**TRS85 (Trafficking protein particle complex III-specific subunit 85), Saccharomyces cerevisiae**

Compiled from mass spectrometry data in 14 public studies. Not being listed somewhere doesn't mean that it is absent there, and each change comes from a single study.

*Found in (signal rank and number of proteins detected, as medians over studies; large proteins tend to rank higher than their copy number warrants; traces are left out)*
- cultured cells	rank 2500 of 4000 (8 studies, middle half 1800 to 2600)

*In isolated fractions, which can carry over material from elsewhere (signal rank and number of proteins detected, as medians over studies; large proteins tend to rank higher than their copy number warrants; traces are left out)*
- cultured cells, 24,000 g pellet	rank 940 of 3400 (1 study)

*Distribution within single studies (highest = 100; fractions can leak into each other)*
- fractions of cultured cells: ER membranes, Rtn1 immunoisolation 100, crude membranes 64, carbonate-washed membranes 46, whole 31
- fractions of cultured cells: 24,000 g pellet 100, 12,000 g pellet 69, 78,000 g pellet 37, 6,000 g pellet 18, down to 3,000 g pellet 7

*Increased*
- Saccharomyces cerevisiae chemostat cultures at dilution rate 0.2 per hour | nitrogen limitation (C/N 50) vs carbon limitation | 1.4-fold (n=2)

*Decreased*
- wild-type Saccharomyces cerevisiae cells grown in SCD medium | tunicamycin (4 h) vs untreated | 1.5-fold (n=4)

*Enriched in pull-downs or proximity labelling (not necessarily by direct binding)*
- anti-GFP pull-downs from phosphate-starved Saccharomyces cerevisiae cells | GFP-Atg11 pull-down vs GFP alone | quantified only in Atg11 with Pho81 (n=4)

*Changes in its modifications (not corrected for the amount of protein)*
- S117 phosphorylation (P46944): Saccharomyces cerevisiae BY4741 cells | starvation vs exponential growth | 5-fold lower (n=2)
- S121 phosphorylation (P46944): Saccharomyces cerevisiae BY4741 cells | starvation vs exponential growth | 3.5-fold lower (n=2)
- S95 phosphorylation (P46944): Saccharomyces cerevisiae cells grown in SD medium | 8 days of starvation vs exponential growth, both untreated | 4.7-fold higher (n=3)
- S95 phosphorylation (P46944): Saccharomyces cerevisiae wild-type cells grown in synthetic dextrose complete medium | nitrogen starvation vs exponential growth, wild type | 1.7-fold higher (n=6)
- S95 phosphorylation (P46944): Saccharomyces cerevisiae BY4741 cells | starvation vs exponential growth | 6.1-fold higher (n=2)
- S98 phosphorylation (P46944): Saccharomyces cerevisiae cells grown in SD medium | 8 days of starvation vs exponential growth, both untreated | 9.4-fold higher (n=3)
- S98 phosphorylation (P46944): Saccharomyces cerevisiae BY4741 cells | starvation vs exponential growth | 3.3-fold higher (n=2)